== Compounds identified in hindgut samples of farmed Kyphosus sandwicensis on Sargassum-based diets ==

Kyphosus sandwicensis is an herbivorous Hawaiian sea chub whose hindgut hosts the microbes that ferment seaweed. These farmed fish were fed Sargassum alone or a Sargassum–Gracilaria mix, and both groups are pooled. Compounds in the hindgut samples were named by matching fragment spectra against reference libraries.

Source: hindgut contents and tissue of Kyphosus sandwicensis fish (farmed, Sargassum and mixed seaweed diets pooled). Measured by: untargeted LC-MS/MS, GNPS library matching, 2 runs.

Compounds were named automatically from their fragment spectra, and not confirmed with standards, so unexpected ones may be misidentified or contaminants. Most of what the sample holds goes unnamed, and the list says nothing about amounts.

Tryptophan | found in 2 of 2 runs
Tyrosine | found in 2 of 2 runs
Asp-Phe | found in 1 of 2 runs
Fucoxanthin | found in 1 of 2 runs
Guanine | found in 1 of 2 runs
Phenylalanine | found in 1 of 2 runs
Riboflavin | found in 1 of 2 runs

Fucoxanthin, the main carotenoid of brown seaweeds, fits the Sargassum-based diet. The list is very short, so many compounds present were probably not detected.